## Prdx6 Peroxiredoxin-6, Ovis aries [M4T8F1]

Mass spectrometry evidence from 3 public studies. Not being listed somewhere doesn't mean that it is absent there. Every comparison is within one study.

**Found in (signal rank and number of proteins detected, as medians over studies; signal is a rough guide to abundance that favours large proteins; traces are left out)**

* liver — no. 160 of 4800 (1 study)
* lymphatic muscle cells — no. 100 of 770 (1 study)

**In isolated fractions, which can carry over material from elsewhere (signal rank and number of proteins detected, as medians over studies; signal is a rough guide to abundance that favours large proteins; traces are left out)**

* amniotic epithelial cells, microvesicle-depleted culture medium — no. 120 of 2100 (1 study)
* amniotic epithelial cells, culture medium — no. 140 of 2400 (1 study)